## Escherichia coli Glucose-1-phosphate thymidylyltransferase 1 (rfbA)

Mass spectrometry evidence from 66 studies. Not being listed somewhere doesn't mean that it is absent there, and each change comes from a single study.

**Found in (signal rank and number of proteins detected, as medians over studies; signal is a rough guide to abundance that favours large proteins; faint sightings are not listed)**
- cultured cells (Escherichia coli with Escherichia virus T7) | rank 190 of 2700 (1 study)
- cultured cells (Escherichia coli with Eggerthella lenta) | rank 280 of 1300 (1 study)
- cultured cells | rank 390 of 1700 (58 studies, middle half 310 to 520)
- biofilm | rank 480 of 2100 (2 studies, 450 to 500)
- cultured cells (Escherichia coli with Escherichia phage hildybeyeler) | rank 580 of 2400 (1 study)
- cultured cells (Escherichia coli with Piromyces finnis) | rank 500 of 1600 (1 study)

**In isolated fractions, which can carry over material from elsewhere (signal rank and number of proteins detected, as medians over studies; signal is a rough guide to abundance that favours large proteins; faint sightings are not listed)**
- cultured cells, soluble fraction | rank 400 of 2100 (1 study)
- cultured cells, membrane vesicles | rank 350 of 1500 (1 study)
- cultured cells, membrane vesicles, gradient fraction 8 | rank 400 of 2000 (1 study)
- cultured cells, membrane vesicles, gradient fraction 10 | rank 310 of 1100 (1 study)
- cultured cells, insoluble fraction | rank 380 of 1600 (2 studies, 140 to 620)
- cultured cells, membrane vesicles, gradient fraction 7 | rank 520 of 2000 (1 study)
- cultured cells, membrane vesicles, gradient fraction 11 | rank 520 of 1900 (1 study)
- cultured cells, protein aggregates | rank 660 of 2400 (1 study)

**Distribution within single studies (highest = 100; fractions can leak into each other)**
- fractions of cultured cells: membrane vesicles, gradient fraction 8 100, membrane vesicles 94, membrane vesicles, gradient fraction 10 75, membrane vesicles, gradient fraction 7 75, down to membrane vesicles, gradient fraction 3 40
- fractions of cultured cells: Tris-soluble fraction 100

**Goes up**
- Escherichia coli BW25113 cultures; CP4-57 prophage deletion vs wild type, mid-log in LB: 1.5x (n=3)
- Escherichia coli BW25113 cultures; ssrA deletion vs wild type, mid-log in LB: 1.5x (n=3)
- Escherichia coli MG1655 cultures; ssrA deletion vs wild type, mid-log in LB: 1.5x (n=3)
- Escherichia coli K-12 cells growing in LB; 90 min outgrowth vs stationary phase (0 min): 2.2x (n=2)
- Escherichia coli K-12 MG1655 cells grown in Gutnick minimal medium and nitrogen-starved for 24 h; hfq deletion vs wild type: 1.6x (n=3)

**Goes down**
- Escherichia coli K-12 cells; editing-deficient IleRS vs wild-type IleRS, both with clpB deletion and valine added: 1.5x (n=4)
- Escherichia coli K-12 cells; editing-deficient IleRS vs wild-type IleRS, both with clpB deletion and norvaline added: 2x (n=4)
- Escherichia coli K-12 cells; valine added vs no addition, editing-deficient IleRS with clpB deletion: 1.7x (n=4)
- Escherichia coli K-12 cells; norvaline added vs no addition, editing-deficient IleRS with clpB deletion: 2x (n=4); this study has 2 more such comparisons
- uropathogenic Escherichia coli CFT073 cells grown in MOPS glucose minimal medium; aerobic vs anaerobic growth, wild type: 2.3x (n=3)
- Escherichia coli MG1655 cultures grown to mid-log phase; rpoB H526Y mutant vs wild type: 2.3x (n=3)
- Escherichia coli K-12 MG1655 cells grown in Gutnick minimal medium and nitrogen-starved for 24 h; sdsR deletion vs wild type: 1.4x (n=3)

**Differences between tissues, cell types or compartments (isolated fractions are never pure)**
- Escherichia coli K-12 MG1655 cells grown in LB to early stationary phase; Tris/Triton X-100-soluble fraction vs Tris-soluble fraction: quantified only in Tris-soluble (n=3)